Secreted proteins of GRASP55 knockout versus wild-type human WI-26 lung fibroblasts

GRASP55 (GORASP2) is a Golgi protein involved in unconventional secretion and in Golgi organisation. Wild-type and CRISPR GRASP55 knockout WI-26 lung fibroblasts were labeled with different heavy amino acid isotopes and the methionine analog azidohomoalanine. Their culture media were then combined, and newly synthesized secreted proteins were captured by click chemistry. Soluble lysosomal enzymes normally receive a mannose 6-phosphate tag in the Golgi that routes them to lysosomes; when that tag is missing, they are secreted instead.

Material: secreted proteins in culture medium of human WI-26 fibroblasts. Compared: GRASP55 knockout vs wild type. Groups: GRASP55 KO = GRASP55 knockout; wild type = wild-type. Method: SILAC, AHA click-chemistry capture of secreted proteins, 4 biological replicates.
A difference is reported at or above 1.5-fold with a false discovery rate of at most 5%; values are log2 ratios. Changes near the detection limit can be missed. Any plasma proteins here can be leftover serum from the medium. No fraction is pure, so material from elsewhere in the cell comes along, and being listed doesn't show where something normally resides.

Of 1467 proteins compared, 122 were higher and 45 lower in “GRASP55 KO” than in “wild type”.

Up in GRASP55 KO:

| gene | accession | protein | log2 fold change | same direction in |
| --- | --- | --- | --- | --- |
| MAN2B2 | Q9Y2E5 | Epididymis-specific alpha-mannosidase | +2.2 | 4/4 |
| ASAH1 | Q13510 | Acid ceramidase | +2.1 | 4/4 |
| PSAP | P07602 | Prosaposin | +2.1 | 4/4 |
| SMPDL3A | Q92484 | Cyclic GMP-AMP phosphodiesterase SMPDL3A | +1.9 | 2/2 |
| NEU1 | Q99519 | Sialidase-1 | +1.9 | 4/4 |
| BCHE | P06276 | Cholinesterase | +1.9 | 4/4 |
| LIPA | P38571 | Lysosomal acid lipase/cholesteryl ester hydrolase | +1.8 | 4/4 |
| SGSH | P51688 | N-sulphoglucosamine sulphohydrolase | +1.8 | 3/3 |
| HSPB1 | P04792 | Heat shock protein beta-1 | +1.8 | 4/4 |
| GRN | P28799 | Progranulin | +1.7 | 4/4 |
| HEXB | P07686 | Beta-hexosaminidase subunit beta | +1.7 | 4/4 |
| HEXA | P06865 | Beta-hexosaminidase subunit alpha | +1.7 | 4/4 |
| HSPA13 | P48723 | Heat shock 70 kDa protein 13 | +1.7 | 4/4 |
| NPTX1 | Q15818 | Neuronal pentraxin-1 | +1.6 | 4/4 |
| PLBD2 | Q8NHP8 | Putative phospholipase B-like 2 | +1.6 | 4/4 |
| CTSD | P07339 | Cathepsin D | +1.6 | 4/4 |
| EDIL3 | O43854 | EGF-like repeat and discoidin I-like domain-containing protein 3 | +1.6 | 2/2 |
| SMPD1 | P17405 | Sphingomyelin phosphodiesterase | +1.6 | 4/4 |
| CTSC | P53634 | Dipeptidyl peptidase 1 | +1.6 | 4/4 |
| LAMA1 | P25391 | Laminin subunit alpha-1 | +1.6 | 4/4 |
| PLAU | P00749 | Urokinase-type plasminogen activator | +1.6 | 4/4 |
| CCN3 | P48745 | CCN family member 3 | +1.6 | 4/4 |
| CTBS | Q01459 | Di-N-acetylchitobiase | +1.5 | 4/4 |
| PLA2G15 | Q8NCC3 | Lysosomal phospholipase A and acyltransferase | +1.5 | 3/3 |
| PLOD2 | O00469 | Procollagen-lysine,2-oxoglutarate 5-dioxygenase 2 | +1.5 | 4/4 |
| ENPP2 | Q13822 | Autotaxin | +1.5 | 4/4 |
| GNS | P15586 | N-acetylglucosamine-6-sulfatase | +1.5 | 4/4 |
| CTSA | P10619 | Lysosomal protective protein | +1.5 | 4/4 |
| GALNS | P34059 | N-acetylgalactosamine-6-sulfatase | +1.5 | 4/4 |
| PSG11 | Q9UQ72 | Pregnancy-specific beta-1-glycoprotein 11 | +1.5 | 3/3 |
| SERPINB2 | P05120 | Plasminogen activator inhibitor 2 | +1.4 | 4/4 |
| CEMIP | Q8WUJ3 | Cell migration-inducing and hyaluronan-binding protein | +1.4 | 4/4 |
| TPP1 | O14773 | Tripeptidyl-peptidase 1 | +1.4 | 4/4 |
| PSG4 | Q00888 | Pregnancy-specific beta-1-glycoprotein 4 | +1.4 | 4/4 |
| SEMA3C | Q99985 | Semaphorin-3C | +1.4 | 4/4 |
| IDS | P22304 | Iduronate 2-sulfatase | +1.4 | 4/4 |
| DNASE2 | O00115 | Deoxyribonuclease-2-alpha | +1.4 | 4/4 |
| PRCP | P42785 | Lysosomal Pro-X carboxypeptidase | +1.4 | 4/4 |
| UGDH | O60701 | UDP-glucose 6-dehydrogenase | +1.3 | 4/4 |
| CTSZ | Q9UBR2 | Cathepsin Z | +1.3 | 4/4 |
| PPT1 | P50897 | Palmitoyl-protein thioesterase 1 | +1.2 | 3/3 |
| RNASET2 | O00584 | Ribonuclease T2 | +1.2 | 4/4 |
| VCAN | P13611 | Versican core protein | +1.2 | 4/4 |
| CCN2 | P29279 | CCN family member 2 | +1.2 | 4/4 |
| MANBA | O00462 | Beta-mannosidase | +1.2 | 4/4 |
| CMPK1 | P30085 | UMP-CMP kinase | +1.2 | 3/3 |
| SPARC | P13213 | SPARC | +1.2 | 4/4 |
| SIL1 | Q9H173 | Nucleotide exchange factor SIL1 | +1.2 | 4/4 |
| MCFD2 | Q8NI22 | Multiple coagulation factor deficiency protein 2 | +1.1 | 2/2 |
| LGMN | Q99538 | Legumain | +1.1 | 4/4 |
| PSG1 | P11464 | Pregnancy-specific beta-1-glycoprotein 1 | +1.1 | 4/4 |
| VAT1 | Q99536 | Synaptic vesicle membrane protein VAT-1 homolog | +1.1 | 4/4 |
| ETFB | P38117 | Electron transfer flavoprotein subunit beta | +1.1 | 2/2 |
| FAM114A1 | Q8IWE2 | Protein NOXP20 | +1.0 | 3/3 |
| CTSB | P07858 | Cathepsin B | +1.0 | 4/4 |
| CLN5 | O75503 | Bis(monoacylglycero)phosphate synthase CLN5 | +1.0 | 4/4 |
| CPE | P16870 | Carboxypeptidase E | +1.0 | 4/4 |
| FLRT2 | O43155 | Leucine-rich repeat transmembrane protein FLRT2 | +1.0 | 4/4 |
| P4HA1 | P13674 | Prolyl 4-hydroxylase subunit alpha-1 | +1.0 | 4/4 |
| PDGFRL | Q15198 | Platelet-derived growth factor receptor-like protein | +1.0 | 4/4 |
| GXYLT1 | Q4G148 | Glucoside xylosyltransferase 1 | +1.0 | 4/4 |
| TXNDC15 | Q96J42 | Thioredoxin domain-containing protein 15 | +1.0 | 4/4 |
| IMPDH2 | P12268 | Inosine-5'-monophosphate dehydrogenase 2 | +1.0 | 2/2 |
| RPL10A | P62906 | Large ribosomal subunit protein uL1 | +0.9 | 3/3 |
| RCN3 | Q96D15 | Reticulocalbin-3 | +0.9 | 4/4 |
| COL1A2 | P08123 | Collagen alpha-2(I) chain | +0.9 | 4/4 |
| ARSA | P15289 | Arylsulfatase A | +0.9 | 3/3 |
| PPIC | P45877 | Peptidyl-prolyl cis-trans isomerase C | +0.9 | 3/3 |
| TOR1B | O14657 | Torsin-1B | +0.9 | 4/4 |
| DSP | P15924 | Desmoplakin | +0.9 | 4/4 |
| SEMA3A | Q14563 | Semaphorin-3A | +0.9 | 4/4 |
| GGH | Q92820 | Gamma-glutamyl hydrolase | +0.9 | 4/4 |
| NUDCD2 | Q8WVJ2 | NudC domain-containing protein 2 | +0.9 | 2/2 |
| IGFBP3 | P17936 | Insulin-like growth factor-binding protein 3 | +0.9 | 4/4 |
| PKP1 | Q13835 | Plakophilin-1 | +0.9 | 2/2 |
| STC2 | O76061 | Stanniocalcin-2 | +0.9 | 4/4 |
| INHBA | P08476 | Inhibin beta A chain | +0.9 | 4/4 |
| LOX | P28300 | Protein-lysine 6-oxidase | +0.8 | 4/4 |
| KIF23 | Q02241 | Kinesin-like protein KIF23 | +0.8 | 2/2 |
| PLOD1 | Q02809 | Procollagen-lysine,2-oxoglutarate 5-dioxygenase 1 | +0.8 | 4/4 |
| NPC2 | P61916 | NPC intracellular cholesterol transporter 2 | +0.8 | 4/4 |
| TK1 | P04183 | Thymidine kinase, cytosolic | +0.8 | 3/3 |
| CHMP2A | O43633 | Charged multivesicular body protein 2a | +0.8 | 4/4 |
| ABI3BP | Q7Z7G0 | Target of Nesh-SH3 | +0.8 | 4/4 |
| NID2 | Q14112 | Nidogen-2 | +0.8 | 4/4 |
| NTN4 | Q9HB63 | Netrin-4 | +0.8 | 4/4 |
| B4GALT4 | O60513 | Beta-1,4-galactosyltransferase 4 | +0.8 | 4/4 |
| KAZALD1 | Q96I82 | Kazal-type serine protease inhibitor domain-containing protein 1 | +0.8 | 2/2 |
| MGAT1 | P26572 | Alpha-1,3-mannosyl-glycoprotein 2-beta-N-acetylglucosaminyltransferase | +0.8 | 4/4 |
| NUCB2 | P80303 | Nucleobindin-2 | +0.8 | 4/4 |
| LAMP1 | P11279 | Lysosome-associated membrane glycoprotein 1 | +0.8 | 3/3 |
| NUDT9 | Q9BW91 | ADP-ribose pyrophosphatase, mitochondrial | +0.8 | 4/4 |
| TNFRSF10B | O14763 | Tumor necrosis factor receptor superfamily member 10B | +0.8 | 4/4 |
| APLP2 | Q06481 | Amyloid beta precursor like protein 2 | +0.7 | 4/4 |
| FRAS1 | Q86XX4 | Extracellular matrix organizing protein FRAS1 | +0.7 | 4/4 |
| FBN1 | P35555 | Fibrillin-1 | +0.7 | 4/4 |
| CDC42EP4 | Q9H3Q1 | Cdc42 effector protein 4 | +0.7 | 2/2 |
| GLG1 | Q92896 | Golgi apparatus protein 1 | +0.7 | 4/4 |
| LPP | Q93052 | Lipoma-preferred partner | +0.7 | 3/3 |
| GALNT10 | Q86SR1 | Polypeptide N-acetylgalactosaminyltransferase 10 | +0.7 | 4/4 |
| ATF6 | P18850 | Cyclic AMP-dependent transcription factor ATF-6 alpha | +0.7 | 4/4 |
| IL1RAP | Q9NPH3 | Interleukin-1 receptor accessory protein | +0.7 | 4/4 |
| UXS1 | Q8NBZ7 | UDP-glucuronic acid decarboxylase 1 | +0.7 | 4/4 |
| COX16 | Q9P0S2 | Cytochrome c oxidase assembly protein COX16 homolog, mitochondrial | +0.7 | 4/4 |
| ERAP1 | Q9NZ08 | Endoplasmic reticulum aminopeptidase 1 | +0.7 | 4/4 |
| FAT1 | Q14517 | Protocadherin Fat 1 | +0.6 | 4/4 |
| ANTXR1 | Q9H6X2 | Anthrax toxin receptor 1 | +0.6 | 4/4 |
| FGFRL1 | Q8N441 | Fibroblast growth factor receptor-like 1 | +0.6 | 4/4 |
| SERPINE1 | P05121 | Plasminogen activator inhibitor 1 | +0.6 | 4/4 |
| SERPINE2 | P07093 | Glia-derived nexin | +0.6 | 4/4 |
| LAMP2 | P13473 | Lysosome-associated membrane glycoprotein 2 | +0.6 | 4/4 |
| EGFR | P00533 | Epidermal growth factor receptor | +0.6 | 4/4 |
| UBE2M | A3KN22 | NEDD8-conjugating enzyme Ubc12 | +0.6 | 3/3 |
| GOLIM4 | O00461 | Golgi integral membrane protein 4 | +0.6 | 4/4 |
| OSMR | Q99650 | Oncostatin-M-specific receptor subunit beta | +0.6 | 4/4 |
| TWSG1 | Q9GZX9 | Twisted gastrulation protein homolog 1 | +0.6 | 4/4 |
| DUSP3 | P51452 | Dual specificity protein phosphatase 3 | +0.6 | 3/3 |
| OLFML3 | Q9NRN5 | Olfactomedin-like protein 3 | +0.6 | 4/4 |
| GBA1 | P04062 | Lysosomal acid glucosylceramidase | +0.6 | 4/4 |
| EEF1A1 | P68103 | Elongation factor 1-alpha 1 | +0.6 | 4/4 |
| MIA3 | Q5JRA6 | Transport and Golgi organization protein 1 homolog | +0.6 | 4/4 |
| GSN | P06396 | Gelsolin | +0.6 | 4/4 |

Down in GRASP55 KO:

| symbol | accession | description | log2 fold change | same direction in |
| --- | --- | --- | --- | --- |
| MMP2 | P08253 | 72 kDa type IV collagenase | -2.8 | 4/4 |
| CHRDL1 | Q9BU40 | Chordin-like protein 1 | -2.3 | 4/4 |
| CDH13 | P55290 | Cadherin-13 | -2.2 | 4/4 |
| PPCS | Q9HAB8 | Phosphopantothenate--cysteine ligase | -1.9 | 3/3 |
| COL6A2 | P12110 | Collagen alpha-2(VI) chain | -1.8 | 4/4 |
| THBS2 | P35442 | Thrombospondin-2 | -1.7 | 4/4 |
| C3 | P01024 | Complement C3 | -1.4 | 4/4 |
| BCAM | P50895 | Basal cell adhesion molecule | -1.4 | 4/4 |
| CADM1 | Q9BY67 | Cell adhesion molecule 1 | -1.3 | 4/4 |
| CLSTN3 | Q9BQT9 | Calsyntenin-3 | -1.3 | 4/4 |
| CD33 | P20138 | Myeloid cell surface antigen CD33 | -1.3 | 4/4 |
| MATN3 | O15232 | Matrilin-3 | -1.1 | 4/4 |
| PRDX2 | P32119 | Peroxiredoxin-2 | -1.1 | 3/3 |
| B4GALT1 | P15291 | Beta-1,4-galactosyltransferase 1 | -1.1 | 4/4 |
| COL6A1 | P12109 | Collagen alpha-1(VI) chain | -1.1 | 4/4 |
| CA9 | Q16790 | Carbonic anhydrase 9 | -1.1 | 2/2 |
| GTF2F2 | P13984 | General transcription factor IIF subunit 2 | -1.0 | 4/4 |
| SRPX | P78539 | Sushi repeat-containing protein SRPX | -1.0 | 4/4 |
| TAGLN | Q01995 | Transgelin | -1.0 | 4/4 |
| QARS1 | P47897 | Glutamine--tRNA ligase | -1.0 | 3/3 |
| APEH | P13798 | Acylamino-acid-releasing enzyme | -1.0 | 3/3 |
| C1S | P09871 | Complement C1s subcomponent | -1.0 | 4/4 |
| COL6A3 | P12111 | Collagen alpha-3(VI) chain | -0.9 | 4/4 |
| PROCR | Q9UNN8 | Endothelial protein C receptor | -0.9 | 4/4 |
| GPI | P06744 | Glucose-6-phosphate isomerase | -0.9 | 4/4 |
| ADAM19 | Q9H013 | Disintegrin and metalloproteinase domain-containing protein 19 | -0.8 | 2/2 |
| MYH9 | P35579 | Myosin-9 | -0.8 | 4/4 |
| PRMT1 | Q99873 | Protein arginine N-methyltransferase 1 | -0.7 | 4/4 |
| TRHDE | Q9UKU6 | Thyrotropin-releasing hormone-degrading ectoenzyme | -0.7 | 4/4 |
| MIF | P14174 | Macrophage migration inhibitory factor | -0.7 | 4/4 |
| TMEM132A | Q24JP5 | Transmembrane protein 132A | -0.7 | 3/3 |
| EFHD2 | Q96C19 | EF-hand domain-containing protein D2 | -0.7 | 4/4 |
| HLA-A | P04439 | HLA class I histocompatibility antigen, A alpha chain | -0.7 | 4/4 |
| HLA-C | P10321 | HLA class I histocompatibility antigen, C alpha chain | -0.7 | 4/4 |
| TPX2 | Q9ULW0 | Targeting protein for Xklp2 | -0.7 | 4/4 |
| ANXA6 | P08133 | Annexin A6 | -0.7 | 4/4 |
| FLNB | O75369 | Filamin-B | -0.6 | 4/4 |
| DDT/DDTL | P30046 | D-dopachrome decarboxylase | -0.6 | 4/4 |
| CS | O75390 | Citrate synthase, mitochondrial | -0.6 | 4/4 |
| DNAJC8 | O75937 | DnaJ homolog subfamily C member 8 | -0.6 | 4/4 |
| COL7A1 | Q02388 | Collagen alpha-1(VII) chain | -0.6 | 4/4 |
| CSTB | P04080 | Cystatin-B | -0.6 | 4/4 |
| PSAT1 | Q9Y617 | Phosphoserine aminotransferase | -0.6 | 4/4 |
| CPA4 | Q9UI42 | Carboxypeptidase A4 | -0.6 | 4/4 |
| EFNB1 | P98172 | Ephrin-B1 | -0.6 | 3/3 |

Many soluble lysosomal enzymes are more abundant in the knockout medium, including prosaposin, progranulin, cathepsins D and C, both hexosaminidase subunits, acid ceramidase, NEU1, LIPA and several sulfatases. This pattern resembles the missorting seen when mannose 6-phosphate tagging fails. Several extracellular matrix and adhesion proteins, such as MMP2, type VI collagen chains, THBS2 and CDH13, are lower. The four replicates come from two independently derived knockout clones, so clone-specific differences cannot be fully excluded.